## DUF946 family protein (DUF946) (At2g44260) in Arabidopsis thaliana

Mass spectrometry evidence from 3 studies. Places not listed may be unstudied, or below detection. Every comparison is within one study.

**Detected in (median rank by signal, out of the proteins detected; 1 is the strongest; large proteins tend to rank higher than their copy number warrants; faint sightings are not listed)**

- seed; no. 3300 of 7800 (1 study)

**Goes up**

- Cvi-0 vs Col-0, freshly harvested seeds, monosomal fraction [seeds of Arabidopsis thaliana accession Cvi-0 vs seeds of Arabidopsis thaliana accession Col-0]: 6.5x (n=3)
- Cvi-0 vs Col-0, imbibed seeds, polysomal fraction [seeds of Arabidopsis thaliana accession Cvi-0 vs seeds of Arabidopsis thaliana accession Col-0]: 3.8x (n=3)

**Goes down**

- carbon starvation vs control with carbon [Arabidopsis thaliana Col-0 plants]: 4.7x (n=4)